Title: ATP1B4 Protein ATP1B4 in Homo sapiens [Q9UN42]

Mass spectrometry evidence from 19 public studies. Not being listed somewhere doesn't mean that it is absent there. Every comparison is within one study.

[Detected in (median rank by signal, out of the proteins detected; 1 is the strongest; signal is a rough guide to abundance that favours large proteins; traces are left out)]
  myotubes	no. 1100 of 2500 (1 study)
  soleus muscle	no. 1800 of 3600 (1 study)
  skeletal muscle fibers	no. 1500 of 2400 (3 studies, 1100 to 1700)
  type 1 skeletal muscle fibers	no. 1300 of 1900 (1 study)
  skeletal muscle	no. 1700 of 3200 (5 studies, 1200 to 2200)
  muscle-tendon tissue	no. 1700 of 3000 (1 study)
  NT2-D1 cells	no. 2400 of 4800 (1 study)
  cardiac organoids	no. 2600 of 5000 (2 studies, 1200 to 4100)
  occipital artery	no. 2900 of 4200 (1 study)
  midbrain organoids	no. 3600 of 6300 (1 study)

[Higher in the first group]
  primary human myotubes differentiated in culture from skeletal muscle myoblasts in serum-free medium | IGF1 supplementation vs none, day 5 of differentiation | 16x (n=4)
  primary human myotubes differentiated in culture from skeletal muscle myoblasts in serum-free medium | IGF1 supplementation vs none, day 7 of differentiation | 4.9x (n=4)
  primary human myotubes differentiated in culture from skeletal muscle myoblasts in serum-free medium | IGF1 supplementation vs none, day 8 of differentiation | 4.4x (n=4)
  primary human myotubes differentiated in culture from skeletal muscle myoblasts in serum-free medium | IGF1 supplementation vs none, day 9 of differentiation | 3.9x (n=4); this study has 2 more such comparisons

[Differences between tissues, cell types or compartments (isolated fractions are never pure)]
  Homo sapiens skeletal muscle | type II vs type I fibers, before training | 2.7x lower (n=12)
  Homo sapiens skeletal muscle | type II vs type I fibers, before training | 2.3x lower (n=12)